Title: Mouse blood plasma metabolites after 8 Gy gamma irradiation in iron-loaded animals

Mice were given intravenous iron dextran to mimic the iron overload of chronically transfused patients, then received 8 Gy of caesium-137 gamma radiation in two fractions three hours apart. This dose range is used to ablate bone marrow before stem cell transplantation. Plasma was collected by cardiac puncture four days after irradiation and compared with iron-loaded mice that were not irradiated.

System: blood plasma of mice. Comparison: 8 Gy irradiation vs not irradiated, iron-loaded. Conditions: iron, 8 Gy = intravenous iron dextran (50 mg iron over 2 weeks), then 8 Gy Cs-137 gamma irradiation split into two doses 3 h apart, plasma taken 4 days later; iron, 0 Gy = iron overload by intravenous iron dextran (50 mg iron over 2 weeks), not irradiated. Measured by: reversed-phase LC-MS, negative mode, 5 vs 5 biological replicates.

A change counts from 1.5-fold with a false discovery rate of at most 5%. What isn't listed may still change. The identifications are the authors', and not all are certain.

Of 78 compounds tested, 1 was higher and 6 lower in “iron, 8 Gy” than in “iron, 0 Gy”.

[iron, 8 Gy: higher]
name,factor,same direction in
Succinic acid,1.8x,5/5

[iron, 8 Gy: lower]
molecule,factor,same direction in
3-Sulfocatechol,3.1x,5/5
Ribose 1-phosphate,2.6x,5/5
Uric acid,2.4x,4/5
cIMP,2.4x,5/5
N-Succinyl-glutamate 5-semialdehyde,2.2x,5/5
CMP,2x,5/5

Several purine and nucleotide metabolites are lower after irradiation, including uric acid, ribose 1-phosphate, cIMP and CMP, while succinate is higher. 3-Sulfocatechol is usually derived from diet or gut microbes, so its drop may reflect a change in the intestine or its flora rather than in host tissues.